# tim13 – Mitochondrial import inner membrane translocase subunit tim13, Schizosaccharomyces pombe

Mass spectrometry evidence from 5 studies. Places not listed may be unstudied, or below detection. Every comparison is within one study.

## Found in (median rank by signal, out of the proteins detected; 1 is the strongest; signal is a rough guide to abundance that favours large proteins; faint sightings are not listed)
cultured cells  rank 720 of 1800 (4 studies, 520 to 1300)

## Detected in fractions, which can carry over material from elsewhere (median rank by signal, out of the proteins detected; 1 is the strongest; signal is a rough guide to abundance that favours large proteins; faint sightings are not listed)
cultured cells, culture medium  rank 790 of 2800 (1 study)

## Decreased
culture medium of Schizosaccharomyces pombe cells grown in defined synthetic medium for 12 h; phosphate starvation for 12 h vs phosphate-replete medium: 1.9-fold (n=3)